== icl (Isocitrate lyase) in Mycobacterium tuberculosis ==

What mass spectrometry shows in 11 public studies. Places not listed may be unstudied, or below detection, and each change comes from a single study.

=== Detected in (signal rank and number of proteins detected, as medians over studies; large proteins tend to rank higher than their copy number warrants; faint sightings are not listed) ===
- cultured cells — no. 390 of 2100 (9 studies, middle half 300 to 830)

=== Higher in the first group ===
- sulfamethoxazole vs untreated, in cells of Mycobacterium tuberculosis Beijing strain K636 (drug-susceptible): 16x (n=3)
- DETA/NO (20 h) vs untreated, in Mycobacterium tuberculosis H37Rv cultured in Middlebrook 7H9 broth: 6.8x (n=3)
- zinc-limited vs zinc-replete medium, in Mycobacterium tuberculosis H37Rv cultures in Sauton's medium: 51x (n=3)
- corramycin (0.125x MIC, 5 d) vs DMSO, in Mycobacterium tuberculosis H37Ra cells grown in 7H9 medium with OADC: 6.5x (n=4)
- streptomycin and telaprevir vs streptomycin alone, in cell pellets of Mycobacterium tuberculosis cultures: 1.8x (n=3)
- streptomycin and telaprevir vs streptomycin alone, in culture supernatant of Mycobacterium tuberculosis: 1.9x (n=3)